Chaetomium thermophilum CTHT_0028620 (Translocase of outer membrane 40 kDa subunit)

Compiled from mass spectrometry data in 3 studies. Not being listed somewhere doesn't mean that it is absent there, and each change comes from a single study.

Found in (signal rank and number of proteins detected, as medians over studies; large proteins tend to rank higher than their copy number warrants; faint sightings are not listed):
  mycelium  no. 580 of 3700 (1 study)
  cultured cells  no. 950 of 5000 (1 study)

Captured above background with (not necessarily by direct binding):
  ribosome-pellet fraction of anti-FLAG pull-downs from Chaetomium thermophilum membranes | SND3-TwinStrep/CCDC47-FLAG pull-down vs wild-type control pull-down, both in the ribosome-pellet fraction | quantified only in SND3/CCDC47 pellet (n=4)